Actin-related protein 7 (ARP7), Saccharomyces cerevisiae

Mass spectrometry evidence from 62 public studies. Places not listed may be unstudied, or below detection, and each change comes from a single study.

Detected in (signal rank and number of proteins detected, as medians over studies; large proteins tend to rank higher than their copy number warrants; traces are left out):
- cultured cells; no. 1500 of 3500 (56 studies, middle half 1300 to 1800)
- meiotic cells; no. 1700 of 2600 (1 study)

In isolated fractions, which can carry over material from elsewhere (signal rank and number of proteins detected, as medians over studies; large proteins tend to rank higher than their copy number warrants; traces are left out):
- cultured cells, chromatin; no. 130 of 4300 (2 studies, 98 to 160)
- cultured cells, nucleus; no. 720 of 3400 (2 studies, 650 to 790)
- cultured cells, 24,000 g pellet; no. 890 of 3400 (1 study)
- cultured cells, 12,000 g pellet; no. 1000 of 3600 (1 study)
- cultured cells, 6,000 g pellet; no. 1200 of 4000 (1 study)
- cultured cells, 1,000 g pellet; no. 1200 of 3900 (1 study)

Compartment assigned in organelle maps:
- nucleus; yeast cells

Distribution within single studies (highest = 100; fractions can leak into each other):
- fractions of cultured cells: whole 100, crude membranes 76, carbonate-washed membranes 51, ER membranes, Rtn1 immunoisolation 45
- fractions of cultured cells: 3,000 g pellet 100, 1,000 g pellet 96, 6,000 g pellet 85, 24,000 g pellet 84, down to cytosol 27

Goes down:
- nitrogen limitation (C/N 50) vs carbon limitation [Saccharomyces cerevisiae chemostat cultures at dilution rate 0.2 per hour]: 1.3-fold (n=2)
- Zeocin vs untreated, in wild-type cells [chromatin fraction of alpha-factor G1-arrested Saccharomyces cerevisiae cells]: 3-fold (n=3)
- prior heat shock vs no heat shock, 1 h glucose starvation [haploid Saccharomyces cerevisiae cells grown in SCD medium]: 1.5-fold (n=4)

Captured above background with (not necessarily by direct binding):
- Taf2-Flag pull-down vs untagged strain [anti-FLAG pull-downs from Saccharomyces cerevisiae cells]: 4.1-fold (n=3)